PC 16:0_20:3

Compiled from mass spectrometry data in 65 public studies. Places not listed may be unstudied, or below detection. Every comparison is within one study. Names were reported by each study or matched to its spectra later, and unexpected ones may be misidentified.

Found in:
• blood plasma (Homo sapiens) | 10 studies
• liver (Mus musculus) | 7 studies
• MDA-MB-231 cells (Homo sapiens) | 3 studies
• blood plasma (Mus musculus) | 3 studies
• Hep3B cells (Homo sapiens) | 2 studies
• brain (Mus musculus) | 2 studies
• skeletal muscle (Mus musculus) | 2 studies
• heart (Mus musculus) | 2 studies
• blood serum (Mus musculus) | 2 studies
• bone marrow-derived macrophages (Mus musculus) | 2 studies
• basal ganglia (Mus musculus) | 2 studies
• cerebellum (Mus musculus) | 2 studies
• cerebral cortex (Mus musculus) | 2 studies
• hippocampus (Mus musculus) | 2 studies
• hypothalamus (Mus musculus) | 2 studies
• medulla (Mus musculus) | 2 studies
• midbrain (Mus musculus) | 2 studies
• olfactory bulb (Mus musculus) | 2 studies
• pons (Mus musculus) | 2 studies
• thalamus (Mus musculus) | 2 studies
• right ventricle (Ovis aries) | 2 studies
• bulb (Allium sativum) | 1 study
• 17CM98 cells (Canis lupus familiaris) | 1 study
• Abram cells (Canis lupus familiaris) | 1 study
• Angus cells (Canis lupus familiaris) | 1 study
• Bliley cells (Canis lupus familiaris) | 1 study
• C2 cells (Canis lupus familiaris) | 1 study
• CML10C2 cells (Canis lupus familiaris) | 1 study
• CML6M cells (Canis lupus familiaris) | 1 study
• CMT12 cells (Canis lupus familiaris) | 1 study
• CMT27 cells (Canis lupus familiaris) | 1 study
• CTAC cells (Canis lupus familiaris) | 1 study
• Cindy-HSA cells (Canis lupus familiaris) | 1 study
• D17 cells (Canis lupus familiaris) | 1 study
• DH82 cells (Canis lupus familiaris) | 1 study
• Den-HSA cells (Canis lupus familiaris) | 1 study
• Gracie cells (Canis lupus familiaris) | 1 study
• HMPOS cells (Canis lupus familiaris) | 1 study
• Jones cells (Canis lupus familiaris) | 1 study
• Kinsey cells (Canis lupus familiaris) | 1 study
• McKinley cells (Canis lupus familiaris) | 1 study
• Moresco cells (Canis lupus familiaris) | 1 study
• Nike cells (Canis lupus familiaris) | 1 study
• OS24 cells (Canis lupus familiaris) | 1 study
• OSA8 cells (Canis lupus familiaris) | 1 study
• PARKS cells (Canis lupus familiaris) | 1 study
• SB cells (Canis lupus familiaris) | 1 study
• STSA-1 cells (Canis lupus familiaris) | 1 study
• Tyler1 cells (Canis lupus familiaris) | 1 study
• Tyler2 cells (Canis lupus familiaris) | 1 study
• Yamane cells (Canis lupus familiaris) | 1 study
• fruit (Fragaria x ananassa) | 1 study
• iPSC-derived cardiomyocytes (Homo sapiens) | 1 study
• tongue (Homo sapiens) | 1 study
• dedifferentiated liposarcoma cells (Homo sapiens) | 1 study
• blood serum (Homo sapiens) | 1 study
• feces (Homo sapiens) | 1 study
• umbilical cord blood plasma (Homo sapiens) | 1 study
• aortic valve (Homo sapiens) | 1 study
• U2OS cells (Homo sapiens) | 1 study
• MCF-7 cells (Homo sapiens) | 1 study
• T-47D cells (Homo sapiens) | 1 study
• A549 cells (Homo sapiens) | 1 study
• MIA PaCa-2 cells (Homo sapiens) | 1 study
• HT-1080 cells (Homo sapiens) | 1 study
• leaf (Lactuca sativa) | 1 study
• liver (Macaca fascicularis) | 1 study
• blood serum (Macaca fascicularis) | 1 study
• hepatic portal vein serum (Macaca fascicularis) | 1 study
• fruit (Malus domestica) | 1 study
• brain (Mesocricetus auratus) | 1 study
• adrenal gland (Mus musculus) | 1 study
• eye (Mus musculus) | 1 study
• testis (Mus musculus) | 1 study
• white adipose tissue (Mus musculus) | 1 study
• skin (Mus musculus) | 1 study
• embryonic fibroblasts (Mus musculus) | 1 study
• KPC cells (Mus musculus) | 1 study
• NIH-3T3 cells (Mus musculus) | 1 study
• heart ventricle (Mus musculus) | 1 study
• liver tumor (Mus musculus) | 1 study
• CD8+ T cells (Mus musculus) | 1 study
• cultured cells (Mycoplasma mycoides) | 1 study
• spleen (Myotis lucifugus) | 1 study
• spleen (Myotis lucifugus with Pseudogymnoascus destructans) | 1 study
• white adipose tissue (Myotis lucifugus) | 1 study
• leaf (Ocimum basilicum) | 1 study
• blood serum (Rattus norvegicus) | 1 study
• blood plasma (Rattus norvegicus) | 1 study
• liver (Rattus norvegicus) | 1 study
• optic tectum (Xenopus laevis) | 1 study

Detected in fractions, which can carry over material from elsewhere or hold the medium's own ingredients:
• endothelial cells, extracellular vesicles (Mus musculus) | 1 study
• NIH-3T3 cells, nucleus (Mus musculus) | 1 study
• NIH-3T3 cells, membranes (Mus musculus) | 1 study
• skeletal muscle, mitochondria (Mus musculus) | 1 study
• blood plasma, lipoprotein fractions (Mus musculus) | 1 study
• kidney cortex, mitochondria (Rattus norvegicus) | 1 study

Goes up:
• pansteatitis vs healthy, in males — adipose tissue of wild-caught male Mozambique tilapia from Loskop Dam — 2.1-fold (n=9)
• 8 weeks of endurance training vs sedentary control — blood plasma of adult male F344 rats — 1.6-fold (n=5)
• lauric acid-rich diet vs normal chow, both with vehicle — plasma of female mice with experimental autoimmune encephalomyelitis — 13-fold (n=9)
• TLR3 ligand (48 h) vs untreated — bone marrow-derived macrophages from male C57BL/6J mice — 1.8-fold (n=4)
• TLR4 ligand (48 h) vs untreated — bone marrow-derived macrophages from male C57BL/6J mice — 1.7-fold (n=4)
• TLR3 ligand (48 h) vs no ligand, both preloaded with acetylated LDL — bone marrow-derived macrophages from male C57BL/6J mice — 1.6-fold (n=4)
• TLR7 ligand (48 h) vs no ligand, both preloaded with acetylated LDL — bone marrow-derived macrophages from male C57BL/6J mice — 1.7-fold (n=4)
• TLR9 ligand (48 h) vs no ligand, both preloaded with acetylated LDL — bone marrow-derived macrophages from male C57BL/6J mice — 1.6-fold (n=4)
• TLR3 ligand (24 h) vs untreated — bone marrow-derived macrophages differentiated in culture from C57BL/6J mice — 1.6-fold (n=4)
• TLR4 ligand (24 h) vs untreated — bone marrow-derived macrophages differentiated in culture from C57BL/6J mice — 1.6-fold (n=4)
• TLR4 ligand (48 h) vs untreated — bone marrow-derived macrophages differentiated in culture from C57BL/6J mice — 2-fold (n=4)
• TLR3 ligand (48 h) vs untreated, wild type — bone marrow-derived macrophages from C57BL/6J mice — 1.9-fold (n=3)
• TLR4 ligand (48 h) vs untreated, wild type — bone marrow-derived macrophages from C57BL/6J mice — 2-fold (n=4)
• TLR3 ligand (48 h) vs untreated, TRIF knockout — bone marrow-derived macrophages from C57BL/6J mice — 1.8-fold (n=4)
• TLR3 ligand (48 h) vs untreated — bone marrow-derived macrophages from C57BL/6J mice — 1.8-fold (n=4)
• TLR4 ligand (48 h) vs untreated — bone marrow-derived macrophages from C57BL/6J mice — 1.9-fold (n=4)
• TLR4 ligand (48 h) vs untreated, in MyD88 knockout — bone marrow-derived macrophages from C57BL/6J mice — 2-fold (n=4)
• interferon-beta vs untreated — bone marrow-derived macrophages from C57BL/6J mice, wild-type — 1.6-fold (n=4)
• TLR3 ligand vs untreated — bone marrow-derived macrophages from C57BL/6J mice, wild-type — 2-fold (n=4)
• TLR4 ligand plus interferon-gamma vs untreated — bone marrow-derived macrophages from C57BL/6J mice, wild-type — 2.1-fold (n=4)
• chronic 10% CCl4 vs olive oil control — liver of adult male mice — 1.5-fold (n=6)
• ethanol binge (5 g/kg, 9 h) vs saline, fat-1 mice on a high-fat diet — liver of female fat-1 transgenic mice fed a high-fat diet — 1.6-fold (n=7)
• giredestrant (7 days) vs DMSO — human MCF-7 breast cancer cells — 2.8-fold (n=4)
• giredestrant (14 days) vs DMSO — human MCF-7 breast cancer cells — 3.1-fold (n=4)
• giredestrant (1 nM, 7 days) vs DMSO — human MCF-7 breast cancer cells — 2.6-fold (n=4)
• palbociclib (200 nM, 7 days) vs DMSO — human MCF-7 breast cancer cells — 2.4-fold (n=4)
• giredestrant plus palbociclib (7 days) vs DMSO — human MCF-7 breast cancer cells — 4.7-fold (n=4)
• valinomycin (10 µM, 48 h) vs vehicle — (peri)nuclear fraction of mouse NIH-3T3 fibroblasts — 1.9-fold (n=3)
• valinomycin (10 µM, 48 h) vs vehicle — non-nuclear membrane fraction of mouse NIH-3T3 fibroblasts — 1.9-fold (n=3)
• giredestrant (1 nM, 7 days) vs DMSO — human T-47D breast cancer cells — 2-fold (n=4)
• palbociclib (200 nM, 7 days) vs DMSO — human T-47D breast cancer cells — 1.5-fold (n=4)
• giredestrant plus palbociclib (7 days) vs DMSO — human T-47D breast cancer cells — 3.9-fold (n=4)
• Fads2 knockout vs wild type — testis of 8-10 week old male C57BL/6J mice — 1.8-fold (n=3)
• diabetic kidney disease vs healthy control — urine of adult human donors — 4.7-fold (n=15)

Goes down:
• LPS plus IFNγ vs untreated — bone marrow-derived macrophages from mice — 2.2-fold (n=4)
• Fads2 knockout vs wild type — brain of 8-10 week old male C57BL/6J mice — 2.5-fold (n=3)
• Fads2 knockout vs wild type — eye of 8-10 week old male C57BL/6J mice — 4.2-fold (n=3)
• oleic acid (24 h) vs basal medium, in wild-type PNPLA3 cells — human Hep3B cells expressing wild-type PNPLA3 — 4.4-fold (n=12)
• oleic acid (24 h) vs basal medium, in PNPLA3(I148M) cells — human Hep3B cells expressing PNPLA3(I148M) — 5.3-fold (n=12)
• Fads2 knockout vs wild type — liver of 8-10 week old male C57BL/6J mice — 5.1-fold (n=3)
• Zeb1 stable knockdown vs shCtrl control — human MDA-MB-231 breast cancer cells — 1.6-fold (n=9)
• Fads2 knockout vs wild type — skeletal muscle of 8-10 week old male C57BL/6J mice — 2-fold (n=3)
• Scd1-defective (Scd1 ab-2J) vs wild type — hind leg skeletal muscle of 6-week-old male C57BL/6J mice — 1.5-fold (n=5)
• Alport syndrome vs diabetic kidney disease — urine of adult human donors — 3.7-fold (n=15)
• Scd1-defective (Scd1 ab-2J) vs wild type — white abdominal fat of 6-week-old male C57BL/6J mice — 2.2-fold (n=5)

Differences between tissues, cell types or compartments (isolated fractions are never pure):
• cerebellum vs cerebral cortex — brain regions of 92-week-old wild-type C57BL/6N mice — 1.7-fold lower (n=16)